# TG 18:2_28:2

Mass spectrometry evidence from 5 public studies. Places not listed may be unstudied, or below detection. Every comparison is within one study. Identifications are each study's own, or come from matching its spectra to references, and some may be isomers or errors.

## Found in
* blood plasma (Homo sapiens): 3 studies
* liver (Mus musculus): 1 study

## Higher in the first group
* bone marrow-derived macrophages from male C57BL/6J mice; TLR4 ligand (48 h) vs no ligand, both preloaded with acetylated LDL: quantified only in TLR4 + AcLDL (n=4)
* bone marrow-derived macrophages from male C57BL/6J mice; TLR7 ligand (48 h) vs no ligand, both preloaded with acetylated LDL: quantified only in TLR7 + AcLDL (n=4)

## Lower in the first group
* liver of adult male mice; chronic 10% CCl4 vs olive oil control: 4.6-fold (n=6)